**Liver metabolites in NSG mice 15 min after intraperitoneal Fasnall versus controls**

Female NSG mice received 10 mg/kg Fasnall by intraperitoneal injection, and livers were collected 15 min later for targeted LC-MS of polar metabolites. Fasnall was marketed as a fatty acid synthase inhibitor, but it acts on mitochondrial respiratory Complex I. Inhibiting Complex I raises NADH and slows mitochondrial oxidation.

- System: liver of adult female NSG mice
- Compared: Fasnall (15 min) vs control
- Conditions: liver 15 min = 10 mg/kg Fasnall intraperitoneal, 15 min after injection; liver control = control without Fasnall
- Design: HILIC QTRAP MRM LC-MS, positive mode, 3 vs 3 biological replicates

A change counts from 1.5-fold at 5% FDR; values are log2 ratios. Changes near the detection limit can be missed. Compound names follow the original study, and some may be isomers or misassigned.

Of 118 compounds tested, 10 were higher and 6 lower in “liver 15 min” than in “liver control”.

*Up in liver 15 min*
- Trimethylamine N-oxide; +3.5
- CAR 16:1; +1.1
- CAR 14:1; +1.1
- CAR 6:0; +1.1
- CAR 13:0; +1.1
- CAR 15:0; +0.9
- Acetylcarnitine; +0.9
- CAR 17:0; +0.9
- N6-Acetyllysine; +0.7
- Lysine; +0.7

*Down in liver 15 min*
- Kynurenic acid; -1.3
- Imidazoleacetic acid; -1.1
- Pyroglutamic acid; -0.8
- CAR 3:0;DC; -0.8
- Glutamine; -0.8
- Acetyl-CoA; -0.6

Acylcarnitines of many chain lengths rise together with acetylcarnitine, a pattern that points to slowed mitochondrial fatty acid oxidation. Trimethylamine N-oxide comes from diet and gut microbes and varies widely between groups of mice in this study, so its large rise may not be a drug effect.